== Plasmodium falciparum PF3D7_0506500 (Uncharacterized protein) ==

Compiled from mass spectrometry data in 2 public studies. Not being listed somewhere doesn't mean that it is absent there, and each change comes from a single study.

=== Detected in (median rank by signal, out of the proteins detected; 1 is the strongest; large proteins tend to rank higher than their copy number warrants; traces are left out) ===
• cultured cells: rank 1800 of 4100 (1 study)
• gametocytes: rank 2200 of 4300 (1 study)

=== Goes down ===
• DPL deletion vs wild type, day 9 [Plasmodium falciparum IGP2 gametocytes in cultured human red blood cells]: 1.8× (n=4)
• DPL deletion vs wild type, day 12 [Plasmodium falciparum IGP2 gametocytes in cultured human red blood cells]: 2.1× (n=4)

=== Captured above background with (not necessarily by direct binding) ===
• PfAP2-P-3HA pull-down vs control pull-down [anti-HA immunoprecipitates from Plasmodium falciparum DiCre clone II3 parasites in human erythrocytes at 16 h post-invasion]: quantified only in PfAP2-P-3HA IP (n=3)